## Sorting nexin-27 (Snx27) in Rattus norvegicus

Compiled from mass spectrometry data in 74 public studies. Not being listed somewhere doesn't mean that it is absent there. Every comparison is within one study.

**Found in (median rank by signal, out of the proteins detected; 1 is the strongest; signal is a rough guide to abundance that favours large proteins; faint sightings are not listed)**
* spermatocytes | #76 of 4300 (1 study)
* spermatids | #100 of 4200 (1 study)
* Sertoli cells | #400 of 4400 (1 study)
* oligodendrocyte precursor cells | #620 of 3400 (1 study)
* nucleus accumbens | #890 of 5900 (2 studies, 300 to 1500)
* trigeminal ganglion | #870 of 4800 (1 study)
* cerebellar white matter | #940 of 4900 (1 study)
* cerebellum molecular layer | #1000 of 5100 (1 study)
* frontal cortex | #1200 of 5800 (2 studies, 870 to 1500)
* INS-1 cells | #1300 of 5000 (1 study)
* testis | #1000 of 3000 (4 studies, 890 to 1100)
* cultured neuronal cells | #1500 of 6300 (1 study)
* INS-1 832/13 cells | #1100 of 3200 (1 study)
* hippocampus | #1300 of 4000 (9 studies, middle half 1200 to 1300)
* heart | #1300 of 4200 (7 studies, 340 to 2100)
* neurointermediate lobe of pituitary | #1800 of 7400 (2 studies, 1400 to 2300)
* INS-1E cells | #2200 of 10000 (1 study)
* kidney | #1400 of 4000 (6 studies, 1200 to 2400)
* primitive heart tube | #1800 of 7100 (1 study)
* PC12 cells | #1300 of 3600 (3 studies, 660 to 1400)
* brain | #1200 of 3000 (8 studies, middle half 1100 to 1500)
* heart primordium | #1900 of 7200 (1 study)
* right atrium | #1700 of 5700 (1 study)
* medial amygdala | #1600 of 4500 (1 study)
* cortical neurons | #1400 of 3300 (2 studies, 1200 to 1500)
* left ventricle | #1700 of 5400 (1 study)
* left atrium | #1800 of 5600 (1 study)
* lung | #1700 of 5100 (3 studies, 1200 to 2100)
* neocortex | #1400 of 3300 (1 study)
* spinal cord | #1800 of 5500 (4 studies, 1400 to 2700)
* lateral septum | #1500 of 3800 (1 study)
* cardiomyocytes | #1600 of 4200 (2 studies)
* NR8383 macrophages | #900 of 1300 (1 study)
* right ventricle | #1800 of 5300 (1 study)
* prostate | #1600 of 3900 (1 study)
* spleen | #1300 of 2600 (1 study)
* NR8383 cells | #2000 of 6000 (1 study)
* submandibular gland | #1800 of 4700 (1 study)
* glomerulus | #2100 of 6200 (1 study)
* liver | #1600 of 3500 (10 studies, middle half 1400 to 2000)
* medial prefrontal cortex | #1900 of 4500 (1 study)
* heart ventricle | #1300 of 2100 (1 study)
* cardiac fibroblasts | #1500 of 2800 (1 study)
* kidney tubules | #2300 of 5900 (1 study)
* RCS cells | #1700 of 3400 (1 study)
* visual cortex | #1300 of 1900 (1 study)
* bone marrow mesenchymal stromal cells | #2700 of 7300 (1 study)
* heart left ventricle | #1900 of 3400 (3 studies, 1500 to 2100)
* skeletal muscle | #2200 of 3400 (1 study)

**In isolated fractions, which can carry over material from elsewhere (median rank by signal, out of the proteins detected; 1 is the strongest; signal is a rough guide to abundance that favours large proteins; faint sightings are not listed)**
* frontal cortex, synaptosomes | #880 of 6700 (1 study)
* PC12 cells, culture medium | #500 of 1900 (1 study)
* INS-1E cells, membranes | #1100 of 9300 (1 study)
* INS-1E cells, nucleus | #1900 of 9300 (1 study)

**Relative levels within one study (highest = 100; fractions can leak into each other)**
* testis 100, brain 84, kidney 57, lung 46, down to heart 35
* testis 100, kidney 53, lung 39, skeletal muscle 34
* fractions of INS-1E cells: membranes 100, nucleus 62, whole 45, cytoplasm 11

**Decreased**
* angiotumoroid (tumor cells plus microvascular fragments) vs tumor cell spheroid, in angiotumoroids of primary rat breast tumor cells co-cultured with adipose-derived microvascular fragments in low-attachment culture vs spheroids of primary rat breast tumor cells grown in low-attachment culture: 1.8× (n=4)

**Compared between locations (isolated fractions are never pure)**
* defect callus with scaffold vs contralateral bone, diabetic rats, 21 days, in femoral bone tissue of rats: 1.4× lower (n=4)
* cytoplasm vs total lysate, in Rattus norvegicus INS-1E cells: 5× lower (n=3)
* membrane fraction vs total lysate, in Rattus norvegicus INS-1E cells: 1.8× higher (n=3)
* liver vs brain, in Rattus norvegicus: 2.1× lower (n=8, technical repeats)
* skeletal muscle vs liver, both fresh frozen, in Rattus norvegicus: 1.6× higher (n=4)
* testis vs liver, both fresh frozen, in Rattus norvegicus: 2.5× higher (n=4)
* testis vs kidney, in Rattus norvegicus: 1.9× higher (n=4)